# ccbl1 (Kynurenine aminotransferase 1) in Danio rerio

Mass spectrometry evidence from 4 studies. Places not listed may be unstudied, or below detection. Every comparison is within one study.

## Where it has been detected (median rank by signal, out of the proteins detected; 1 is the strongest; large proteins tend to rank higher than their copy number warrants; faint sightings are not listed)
• ventricle: no. 1600 of 5000 (1 study)
• atrium: no. 2100 of 5300 (1 study)
• larval trunk: no. 2700 of 6800 (1 study)
• larva: no. 3700 of 6000 (1 study)
• embryo: no. 4300 of 7700 (1 study)